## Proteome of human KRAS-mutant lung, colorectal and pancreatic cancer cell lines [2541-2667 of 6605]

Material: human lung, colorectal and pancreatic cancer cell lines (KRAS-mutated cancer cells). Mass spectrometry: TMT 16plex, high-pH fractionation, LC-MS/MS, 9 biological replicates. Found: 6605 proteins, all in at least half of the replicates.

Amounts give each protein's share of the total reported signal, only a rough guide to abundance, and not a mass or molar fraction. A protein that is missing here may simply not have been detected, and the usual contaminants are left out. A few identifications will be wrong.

{"gene_name": "FMNL1", "protein_id": "O95466", "name": "Formin-like protein 1", "abundance (ppm)": 95}
{"gene_name": "TMSB4X", "protein_id": "P62328", "name": "Thymosin beta-4", "abundance (ppm)": 95}
{"gene_name": "INPP1", "protein_id": "P49441", "name": "Inositol polyphosphate 1-phosphatase", "abundance (ppm)": 95}
{"gene_name": "UBE2L3", "protein_id": "P68036", "name": "Ubiquitin-conjugating enzyme E2 L3", "abundance (ppm)": 95}
{"gene_name": "MICOS13", "protein_id": "Q5XKP0", "name": "MICOS complex subunit MIC13", "abundance (ppm)": 95}
{"gene_name": "SH3BGRL", "protein_id": "O75368", "name": "Adapter SH3BGRL", "abundance (ppm)": 95}
{"gene_name": "GTF2H2", "protein_id": "Q13888", "name": "General transcription factor IIH subunit 2", "abundance (ppm)": 95}
{"gene_name": "RANBP6", "protein_id": "O60518", "name": "Ran-binding protein 6", "abundance (ppm)": 95}
{"gene_name": "NOL7", "protein_id": "Q9UMY1", "name": "U3 small nucleolar RNA-associated protein NOL7", "abundance (ppm)": 94}
{"gene_name": "BUD13", "protein_id": "Q9BRD0", "name": "BUD13 homolog", "abundance (ppm)": 94}
{"gene_name": "ERLEC1", "protein_id": "Q96DZ1", "name": "Endoplasmic reticulum lectin 1", "abundance (ppm)": 94}
{"gene_name": "NFKB2", "protein_id": "Q00653", "name": "Nuclear factor NF-kappa-B p100 subunit", "abundance (ppm)": 94}
{"gene_name": "CNOT9", "protein_id": "Q92600", "name": "CCR4-NOT transcription complex subunit 9", "abundance (ppm)": 94}
{"gene_name": "DHX40", "protein_id": "Q8IX18", "name": "Probable ATP-dependent RNA helicase DHX40", "abundance (ppm)": 94}
{"gene_name": "TXNDC17", "protein_id": "Q9BRA2", "name": "Thioredoxin domain-containing protein 17", "abundance (ppm)": 94}
{"gene_name": "ARHGAP29", "protein_id": "Q52LW3", "name": "Rho GTPase-activating protein 29", "abundance (ppm)": 94}
{"gene_name": "TRIM16", "protein_id": "O95361", "name": "Tripartite motif-containing protein 16", "abundance (ppm)": 94}
{"gene_name": "DCP1A", "protein_id": "Q9NPI6", "name": "mRNA-decapping enzyme 1A", "abundance (ppm)": 94}
{"gene_name": "M6PR", "protein_id": "P20645", "name": "Cation-dependent mannose-6-phosphate receptor", "abundance (ppm)": 94}
{"gene_name": "MTX1", "protein_id": "Q13505", "name": "Metaxin-1", "abundance (ppm)": 94}
{"gene_name": "UBA5", "protein_id": "Q9GZZ9", "name": "Ubiquitin-like modifier-activating enzyme 5", "abundance (ppm)": 94}
{"gene_name": "SNRPB2", "protein_id": "P08579", "name": "U2 small nuclear ribonucleoprotein B''", "abundance (ppm)": 94}
{"gene_name": "DPM1", "protein_id": "O60762", "name": "Dolichol-phosphate mannosyltransferase subunit 1", "abundance (ppm)": 94}
{"gene_name": "ERLIN1", "protein_id": "O75477", "name": "Erlin-1", "abundance (ppm)": 94}
{"gene_name": "ARHGAP5", "protein_id": "Q13017", "name": "Rho GTPase-activating protein 5", "abundance (ppm)": 94}
{"gene_name": "BTAF1", "protein_id": "O14981", "name": "TATA-binding protein-associated factor 172", "abundance (ppm)": 94}
{"gene_name": "ATP6V0A1", "protein_id": "Q93050", "name": "V-type proton ATPase 116 kDa subunit a 1", "abundance (ppm)": 93}
{"gene_name": "RIPK1", "protein_id": "Q13546", "name": "Receptor-interacting serine/threonine-protein kinase 1", "abundance (ppm)": 93}
{"gene_name": "ATP2B1", "protein_id": "P20020", "name": "Plasma membrane calcium-transporting ATPase 1", "abundance (ppm)": 93}
{"gene_name": "POGZ", "protein_id": "Q7Z3K3", "name": "Pogo transposable element with ZNF domain", "abundance (ppm)": 93}
{"gene_name": "MAP3K20", "protein_id": "Q9NYL2", "name": "Mitogen-activated protein kinase kinase kinase 20", "abundance (ppm)": 93}
{"gene_name": "HAUS5", "protein_id": "O94927", "name": "HAUS augmin-like complex subunit 5", "abundance (ppm)": 93}
{"gene_name": "NDUFA6", "protein_id": "P56556", "name": "NADH dehydrogenase [ubiquinone] 1 alpha subcomplex subunit 6", "abundance (ppm)": 93}
{"gene_name": "PIGS", "protein_id": "Q96S52", "name": "GPI-anchor transamidase component PIGS", "abundance (ppm)": 93}
{"gene_name": "UBE2T", "protein_id": "Q9NPD8", "name": "Ubiquitin-conjugating enzyme E2 T", "abundance (ppm)": 93}
{"gene_name": "TAB1", "protein_id": "Q15750", "name": "TGF-beta-activated kinase 1 and MAP3K7-binding protein 1", "abundance (ppm)": 93}
{"gene_name": "LAD1", "protein_id": "O00515", "name": "Ladinin-1", "abundance (ppm)": 93}
{"gene_name": "LARS2", "protein_id": "Q15031", "name": "Leucine--tRNA ligase, mitochondrial", "abundance (ppm)": 93}
{"gene_name": "MOCS2", "protein_id": "O96007", "name": "Molybdopterin synthase catalytic subunit", "abundance (ppm)": 93}
{"gene_name": "PI4K2A", "protein_id": "Q9BTU6", "name": "Phosphatidylinositol 4-kinase type 2-alpha", "abundance (ppm)": 93}
{"gene_name": "MAP2K3", "protein_id": "P46734", "name": "Dual specificity mitogen-activated protein kinase kinase 3", "abundance (ppm)": 93}
{"gene_name": "VWA8", "protein_id": "A3KMH1", "name": "von Willebrand factor A domain-containing protein 8", "abundance (ppm)": 93}
{"gene_name": "SMC6", "protein_id": "Q96SB8", "name": "Structural maintenance of chromosomes protein 6", "abundance (ppm)": 93}
{"gene_name": "ASH2L", "protein_id": "Q9UBL3", "name": "Set1/Ash2 histone methyltransferase complex subunit ASH2", "abundance (ppm)": 93}
{"gene_name": "NUDT19", "protein_id": "A8MXV4", "name": "Acyl-coenzyme A diphosphatase NUDT19", "abundance (ppm)": 93}
{"gene_name": "IBA57", "protein_id": "Q5T440", "name": "Iron-sulfur cluster assembly factor IBA57, mitochondrial", "abundance (ppm)": 93}
{"gene_name": "GCC2", "protein_id": "Q8IWJ2", "name": "GRIP and coiled-coil domain-containing protein 2", "abundance (ppm)": 93}
{"gene_name": "LCMT1", "protein_id": "Q9UIC8", "name": "Leucine carboxyl methyltransferase 1", "abundance (ppm)": 93}
{"gene_name": "INTS5", "protein_id": "Q6P9B9", "name": "Integrator complex subunit 5", "abundance (ppm)": 93}
{"gene_name": "OXA1L", "protein_id": "Q15070", "name": "Mitochondrial inner membrane protein OXA1L", "abundance (ppm)": 93}
{"gene_name": "RGS10", "protein_id": "O43665", "name": "Regulator of G-protein signaling 10", "abundance (ppm)": 92}
{"gene_name": "RABL3", "protein_id": "Q5HYI8", "name": "Rab-like protein 3", "abundance (ppm)": 92}
{"gene_name": "POLR2D", "protein_id": "O15514", "name": "DNA-directed RNA polymerase II subunit RPB4", "abundance (ppm)": 92}
{"gene_name": "UQCRB", "protein_id": "P14927", "name": "Cytochrome b-c1 complex subunit 7", "abundance (ppm)": 92}
{"gene_name": "NUDCD3", "protein_id": "Q8IVD9", "name": "NudC domain-containing protein 3", "abundance (ppm)": 92}
{"gene_name": "ASPM", "protein_id": "Q8IZT6", "name": "Abnormal spindle-like microcephaly-associated protein", "abundance (ppm)": 92}
{"gene_name": "WDR11", "protein_id": "Q9BZH6", "name": "WD repeat-containing protein 11", "abundance (ppm)": 92}
{"gene_name": "FBXW11", "protein_id": "Q9UKB1", "name": "F-box/WD repeat-containing protein 11", "abundance (ppm)": 92}
{"gene_name": "TPMT", "protein_id": "P51580", "name": "Thiopurine S-methyltransferase", "abundance (ppm)": 92}
{"gene_name": "BIRC2", "protein_id": "Q13490", "name": "Baculoviral IAP repeat-containing protein 2", "abundance (ppm)": 92}
{"gene_name": "SMG1", "protein_id": "Q96Q15", "name": "Serine/threonine-protein kinase SMG1", "abundance (ppm)": 92}
{"gene_name": "KIF3B", "protein_id": "O15066", "name": "Kinesin-like protein KIF3B", "abundance (ppm)": 92}
{"gene_name": "CRAT", "protein_id": "P43155", "name": "Carnitine O-acetyltransferase", "abundance (ppm)": 92}
{"gene_name": "FAM98A", "protein_id": "Q8NCA5", "name": "Protein FAM98A", "abundance (ppm)": 92}
{"gene_name": "WIPF2", "protein_id": "Q8TF74", "name": "WAS/WASL-interacting protein family member 2", "abundance (ppm)": 92}
{"gene_name": "RPS27", "protein_id": "P42677", "name": "Small ribosomal subunit protein eS27", "abundance (ppm)": 92}
{"gene_name": "GATAD2B", "protein_id": "Q8WXI9", "name": "Transcriptional repressor p66-beta", "abundance (ppm)": 92}
{"gene_name": "KIF3A", "protein_id": "Q9Y496", "name": "Kinesin-like protein KIF3A", "abundance (ppm)": 92}
{"gene_name": "DAZAP1", "protein_id": "Q96EP5", "name": "DAZ-associated protein 1", "abundance (ppm)": 92}
{"gene_name": "ARIH1", "protein_id": "Q9Y4X5", "name": "E3 ubiquitin-protein ligase ARIH1", "abundance (ppm)": 92}
{"gene_name": "STK39", "protein_id": "Q9UEW8", "name": "STE20/SPS1-related proline-alanine-rich protein kinase", "abundance (ppm)": 92}
{"gene_name": "DHX57", "protein_id": "Q6P158", "name": "Putative ATP-dependent RNA helicase DHX57", "abundance (ppm)": 92}
{"gene_name": "DHRS4", "protein_id": "Q9BTZ2", "name": "Dehydrogenase/reductase SDR family member 4", "abundance (ppm)": 91}
{"gene_name": "ATP1B1", "protein_id": "P05026", "name": "Sodium/potassium-transporting ATPase subunit beta-1", "abundance (ppm)": 91}
{"gene_name": "TUBB4A", "protein_id": "P04350", "name": "Tubulin beta-4A chain", "abundance (ppm)": 91}
{"gene_name": "LBR", "protein_id": "Q14739", "name": "Delta(14)-sterol reductase LBR", "abundance (ppm)": 91}
{"gene_name": "ATP5ME", "protein_id": "P56385", "name": "ATP synthase F(0) complex subunit e, mitochondrial", "abundance (ppm)": 91}
{"gene_name": "MRPL27", "protein_id": "Q9P0M9", "name": "Large ribosomal subunit protein bL27m", "abundance (ppm)": 91}
{"gene_name": "NDUFS6", "protein_id": "O75380", "name": "NADH dehydrogenase [ubiquinone] iron-sulfur protein 6, mitochondrial", "abundance (ppm)": 91}
{"gene_name": "FUT8", "protein_id": "Q9BYC5", "name": "Alpha-(1,6)-fucosyltransferase", "abundance (ppm)": 91}
{"gene_name": "NDUFAF7", "protein_id": "Q7L592", "name": "Protein arginine methyltransferase NDUFAF7, mitochondrial", "abundance (ppm)": 91}
{"gene_name": "MACROH2A2", "protein_id": "Q9P0M6", "name": "Core histone macro-H2A.2", "abundance (ppm)": 91}
{"gene_name": "ATP6V1H", "protein_id": "Q9UI12", "name": "V-type proton ATPase subunit H", "abundance (ppm)": 91}
{"gene_name": "SNRNP27", "protein_id": "Q8WVK2", "name": "U4/U6.U5 small nuclear ribonucleoprotein 27 kDa protein", "abundance (ppm)": 91}
{"gene_name": "GRK2", "protein_id": "P25098", "name": "Beta-adrenergic receptor kinase 1", "abundance (ppm)": 91}
{"gene_name": "MLKL", "protein_id": "Q8NB16", "name": "Mixed lineage kinase domain-like protein", "abundance (ppm)": 91}
{"gene_name": "ZNF598", "protein_id": "Q86UK7", "name": "E3 ubiquitin-protein ligase ZNF598", "abundance (ppm)": 91}
{"gene_name": "GNG12", "protein_id": "Q9UBI6", "name": "Guanine nucleotide-binding protein G(I)/G(S)/G(O) subunit gamma-12", "abundance (ppm)": 91}
{"gene_name": "TIMM13", "protein_id": "Q9Y5L4", "name": "Mitochondrial import inner membrane translocase subunit Tim13", "abundance (ppm)": 91}
{"gene_name": "UBE3C", "protein_id": "Q15386", "name": "Ubiquitin-protein ligase E3C", "abundance (ppm)": 91}
{"gene_name": "MRPL55", "protein_id": "Q7Z7F7", "name": "Large ribosomal subunit protein mL55", "abundance (ppm)": 91}
{"gene_name": "PSMB8", "protein_id": "P28062", "name": "Proteasome subunit beta type-8", "abundance (ppm)": 91}
{"gene_name": "HSPBP1", "protein_id": "Q9NZL4", "name": "Hsp70-binding protein 1", "abundance (ppm)": 90}
{"gene_name": "SAAL1", "protein_id": "Q96ER3", "name": "Protein SAAL1", "abundance (ppm)": 90}
{"gene_name": "ATP5IF1", "protein_id": "Q9UII2", "name": "ATPase inhibitor, mitochondrial", "abundance (ppm)": 90}
{"gene_name": "KIF1C", "protein_id": "O43896", "name": "Kinesin-like protein KIF1C", "abundance (ppm)": 90}
{"gene_name": "PDXK", "protein_id": "O00764", "name": "Pyridoxal kinase", "abundance (ppm)": 90}
{"gene_name": "BPTF", "protein_id": "Q12830", "name": "Nucleosome-remodeling factor subunit BPTF", "abundance (ppm)": 90}
{"gene_name": "RPA2", "protein_id": "P15927", "name": "Replication protein A 32 kDa subunit", "abundance (ppm)": 90}
{"gene_name": "GALNT7", "protein_id": "Q86SF2", "name": "N-acetylgalactosaminyltransferase 7", "abundance (ppm)": 90}
{"gene_name": "PGM2L1", "protein_id": "Q6PCE3", "name": "Glucose 1,6-bisphosphate synthase", "abundance (ppm)": 90}
{"gene_name": "EXOSC5", "protein_id": "Q9NQT4", "name": "Exosome complex component RRP46", "abundance (ppm)": 90}
{"gene_name": "CCDC91", "protein_id": "Q7Z6B0", "name": "Coiled-coil domain-containing protein 91", "abundance (ppm)": 90}
{"gene_name": "EARS2", "protein_id": "Q5JPH6", "name": "Nondiscriminating glutamyl-tRNA synthetase EARS2, mitochondrial", "abundance (ppm)": 90}
{"gene_name": "CDKN2AIP", "protein_id": "Q9NXV6", "name": "CDKN2A-interacting protein", "abundance (ppm)": 90}
{"gene_name": "ALG1", "protein_id": "Q9BT22", "name": "Chitobiosyldiphosphodolichol beta-mannosyltransferase", "abundance (ppm)": 90}
{"gene_name": "NAA40", "protein_id": "Q86UY6", "name": "N-alpha-acetyltransferase 40", "abundance (ppm)": 90}
{"gene_name": "C14orf119", "protein_id": "Q9NWQ9", "name": "Uncharacterized protein C14orf119", "abundance (ppm)": 90}
{"gene_name": "BLMH", "protein_id": "Q13867", "name": "Bleomycin hydrolase", "abundance (ppm)": 89}
{"gene_name": "CDC40", "protein_id": "O60508", "name": "Pre-mRNA-processing factor 17", "abundance (ppm)": 89}
{"gene_name": "NEDD4L", "protein_id": "Q96PU5", "name": "E3 ubiquitin-protein ligase NEDD4-like", "abundance (ppm)": 89}
{"gene_name": "KDM2A", "protein_id": "Q9Y2K7", "name": "Lysine-specific demethylase 2A", "abundance (ppm)": 89}
{"gene_name": "NOL8", "protein_id": "Q76FK4", "name": "Nucleolar protein 8", "abundance (ppm)": 89}
{"gene_name": "CLTB", "protein_id": "P09497", "name": "Clathrin light chain B", "abundance (ppm)": 89}
{"gene_name": "B2M", "protein_id": "P61769", "name": "Beta-2-microglobulin", "abundance (ppm)": 89}
{"gene_name": "RPS26", "protein_id": "P62854", "name": "Small ribosomal subunit protein eS26", "abundance (ppm)": 89}
{"gene_name": "PLXNA1", "protein_id": "Q9UIW2", "name": "Plexin-A1", "abundance (ppm)": 89}
{"gene_name": "GTF2A1", "protein_id": "P52655", "name": "Transcription initiation factor IIA subunit 1", "abundance (ppm)": 89}
{"gene_name": "NFIC", "protein_id": "P08651", "name": "Nuclear factor 1 C-type", "abundance (ppm)": 89}
{"gene_name": "CSTF1", "protein_id": "Q05048", "name": "Cleavage stimulation factor subunit 1", "abundance (ppm)": 89}
{"gene_name": "RIOK2", "protein_id": "Q9BVS4", "name": "Serine/threonine-protein kinase RIO2", "abundance (ppm)": 89}
{"gene_name": "NDUFA12", "protein_id": "Q9UI09", "name": "NADH dehydrogenase [ubiquinone] 1 alpha subcomplex subunit 12", "abundance (ppm)": 89}
{"gene_name": "TRMT1", "protein_id": "Q9NXH9", "name": "tRNA (guanine(26)-N(2))-dimethyltransferase", "abundance (ppm)": 89}
{"gene_name": "NVL", "protein_id": "O15381", "name": "Nuclear valosin-containing protein-like", "abundance (ppm)": 89}
{"gene_name": "ATP6AP2", "protein_id": "O75787", "name": "Renin receptor", "abundance (ppm)": 88}
{"gene_name": "RALA", "protein_id": "P11233", "name": "Ras-related protein Ral-A", "abundance (ppm)": 88}
{"gene_name": "POLA2", "protein_id": "Q14181", "name": "DNA polymerase alpha subunit B", "abundance (ppm)": 88}